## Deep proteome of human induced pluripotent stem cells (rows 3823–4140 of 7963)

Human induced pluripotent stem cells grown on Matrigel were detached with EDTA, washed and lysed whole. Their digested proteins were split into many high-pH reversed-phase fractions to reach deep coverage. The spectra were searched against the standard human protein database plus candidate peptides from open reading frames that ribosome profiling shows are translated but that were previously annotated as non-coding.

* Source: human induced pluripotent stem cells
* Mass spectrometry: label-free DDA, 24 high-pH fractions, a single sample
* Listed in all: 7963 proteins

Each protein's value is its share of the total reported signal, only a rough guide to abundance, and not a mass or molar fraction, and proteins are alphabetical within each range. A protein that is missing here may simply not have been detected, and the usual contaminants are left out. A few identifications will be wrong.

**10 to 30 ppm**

* ABI1
* ACAP2
* ACOT2/ACOT1
* ADGRL2
* AGRN
* AGTRAP
* AIDA
* AK3
* AKAP17A
* ALDH2
* ANK1
* ANKRD50
* ANLN
* ANO10
* AP5Z1
* APAF1
* APC
* ARMCX3
* ARPC5
* ARSK
* ASAH1
* ATG16L1
* ATG2A
* ATG9A
* ATN1
* ATOX1
* ATP11C
* ATP5MG
* B3GLCT
* BAG5
* BAZ2B
* BCL2L13
* BCS1L
* BLOC1S4
* BRCA2
* BRD1
* C3orf38
* CACHD1
* CAMLG
* CAMSAP2
* CAP2
* CARD11
* CASP2
* CBLL1
* CCDC134
* CCDC88C
* CENPB
* CENPC
* CEP41
* CEP55
* CEP72
* CEP76
* CHCHD4
* CLIP1
* CLSPN
* CNPY3
* COG4
* COMMD10
* CPPED1
* CUL5
* DBNL
* DCTD
* DDX55
* DEGS1
* DENND6A
* DERL1
* DFFB
* DHCR7
* DHRS13
* DLG5
* DNAJC16
* DOCK4
* DPEP1
* DSCC1
* DTX2
* DVL2
* DYNC2I1
* DYRK1A
* EDEM3
* EEF1AKMT4/EEF1AKMT4-ECE2
* EMC2
* EML1
* EPB41L3
* ERAL1
* ERI3
* ESPL1
* EXTL3
* F8A1
* FAAP100
* FAM20B
* FASTKD3
* FBLIM1
* FBXL15
* FBXL6
* FBXO21
* FDX1
* FEM1B
* FGD1
* FNTA
* FXYD5
* GABRB3/GABRB2
* GAN
* GAP43
* GATD1
* GATM
* GCAT
* GCFC2
* GGCT
* GLA
* GOLM2
* GON4L
* GSK3A
* GTPBP8
* HACD2
* HARS2
* HCCS
* HEATR3
* HSD11B2
* HSPA4L
* HSPG2
* IBA57
* IFT27
* IKBKG
* INIP
* INTS12
* IQSEC2
* ISCU
* ITFG2
* ITM2C
* KATNB1
* KBTBD4
* KCTD10
* KIF1B
* KMT2A
* L1RE1
* LDAH
* LRCH4
* LRIF1
* MACROH2A2
* MAGED2
* MAN1A2
* MAP2
* MAPKAPK3
* MASTL
* MED9
* METTL17
* MEX3A
* MICAL1
* MITD1
* MLYCD
* MPI
* MRPL11
* MRPL14
* MRPL30
* MTERF3
* MTMR9
* MTO1
* MYL9
* MYO10
* MYO5C
* N4BP3
* NACC1
* NADSYN1
* NCBP2AS2
* NCKIPSD
* NDUFB4
* NDUFS5
* NDUFV3
* NECAP2
* NELFE
* NENF
* NEPRO
* NHEJ1
* NHSL1
* NLGN4X
* NME7
* NOL8
* NSL1
* NSRP1
* NUDT2
* NUP37
* NUSAP1
* OBSL1
* OFD1
* OTUD7B
* P3H4
* PACS1
* PACSIN1
* PARP14
* PARVA
* PBK
* PBXIP1
* PCBD1
* PDE4DIP
* PFKFB2
* PHPT1
* PIGK
* PIGO
* PIP4P2
* PKP4
* PMVK
* POLG
* POLR1F
* POLR3C
* PPP3R1
* PRKAB1
* PRKCD
* PRR14L
* PSMG1
* PTAR1
* PTPN6
* PUDP
* PYGM
* QTRT1
* RAB35
* RAB8A
* RAD18
* RAD51
* RALGAPA1
* RALGPS2
* RASAL2
* RBM42
* RBM5
* RCCD1
* RDH13
* RDH14
* REEP2
* RHEB
* RIGI
* RMI1
* RNF113A
* RPS6KA3
* RSBN1L
* SASS6
* SCFD2
* SEC61B
* SECISBP2
* SELENOH
* SENP2
* SENP6
* SH3BGRL3
* SH3D19
* SHCBP1
* SLC25A29
* SLC35A4
* SMG6
* SORBS3
* SOWAHC
* SPART
* SREBF2
* SRXN1
* STK11IP
* STT3B
* STX16
* SVIL
* SYAP1
* TAF1
* TAF1C
* TAF9B/TAF9
* TANGO6
* TBC1D5
* TCEAL5/TCEAL6
* TDRP
* TERF1
* TERF2
* TFG
* TGS1
* THYN1
* TIMM29
* TIMM8A
* TLE1/TLE2
* TMED3
* TMEM109
* TMX2
* TMX4
* TNFRSF10B
* TRAF4
* TRAPPC1
* TSEN34
* TSEN54
* TSHZ3
* TTC38
* TUT7
* UBIAD1
* UBL4A
* UPP1
* UPRT
* UQCC1
* USP33
* USP42
* USP44
* USP9Y
* VAMP8
* VCAN
* VMA12
* VPS13D
* VPS51
* VTA1
* WARS2
* WIZ
* WNK3
* WRAP53
* XIAP
* XPC
* XRN1
* YEATS4
* YES1
* ZBTB40
* ZC3H11A
* ZFPL1
* ZGPAT
* ZNF146
* ZNF24
* ZNF417/ZNF587
* ZNF551
* ZNF655
* ZNF814
* ZNHIT3